**PFK4 ATP-dependent 6-phosphofructokinase 4, chloroplastic, Arabidopsis thaliana [Q9FKG3]**

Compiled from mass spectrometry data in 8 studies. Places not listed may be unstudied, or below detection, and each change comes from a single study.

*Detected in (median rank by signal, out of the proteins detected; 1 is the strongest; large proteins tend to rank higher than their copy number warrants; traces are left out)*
- leaf epidermis (Arabidopsis thaliana with Fusarium graminearum) | no. 1800 of 3600 (1 study)
- leaf | no. 2300 of 3700 (1 study)
- seedling | no. 3300 of 6200 (4 studies, 2400 to 3700)
- seed | no. 3700 of 7800 (1 study)

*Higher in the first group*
- carbon starvation vs control with carbon, in atg5 knockout [Arabidopsis thaliana plants]: 2.2x (n=4)
- nitrogen starvation vs control with nitrogen, in atg5 knockout [Arabidopsis thaliana plants]: 2.7x (n=4)
- nitrogen starvation vs control with nitrogen, in atg7 knockout [Arabidopsis thaliana plants]: 4x (n=4)